## Angel1 (Protein angel homolog 1), Rattus norvegicus

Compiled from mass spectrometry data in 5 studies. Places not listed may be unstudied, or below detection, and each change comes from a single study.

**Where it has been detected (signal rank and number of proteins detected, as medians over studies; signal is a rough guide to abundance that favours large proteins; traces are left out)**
spermatids — rank 1800 of 4200 (1 study)
spermatocytes — rank 2300 of 4300 (1 study)
testis — rank 1900 of 2900 (3 studies, 1800 to 2200)

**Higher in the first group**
membrane-enriched fraction of rat L6 myoblast cell line differentiated into myotubes | 3 days of differentiation vs undifferentiated myoblasts | 1.3-fold (n=3)
membrane-enriched fraction of rat L6 myoblast cell line differentiated into myotubes | 7-day myotubes vs undifferentiated myoblasts | 1.7-fold (n=3)

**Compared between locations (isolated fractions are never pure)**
Rattus norvegicus | testis vs kidney | quantified only in testis (n=4)